NUPL1 – Nucleoporin p58/p45 in Homo sapiens [Q5JRG1]

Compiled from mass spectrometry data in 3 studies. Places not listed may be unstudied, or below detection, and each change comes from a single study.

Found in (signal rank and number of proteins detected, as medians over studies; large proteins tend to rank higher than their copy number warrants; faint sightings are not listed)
- SQ20B cells: no. 2000 of 3200 (1 study)
- JSQ-3 cells: no. 2100 of 3300 (1 study)
- LM2 cells: no. 4100 of 7400 (1 study)

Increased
- day 7 of differentiation vs day 0 iPSCs, in human Ff-I01 iPSCs differentiated into hepatocyte-like cells in 2D culture: 1.4× (n=3)

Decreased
- day 21 of differentiation vs day 0 iPSCs, in human Ff-I01 iPSCs differentiated into hepatocyte-like cells in 2D culture: 1.6× (n=3)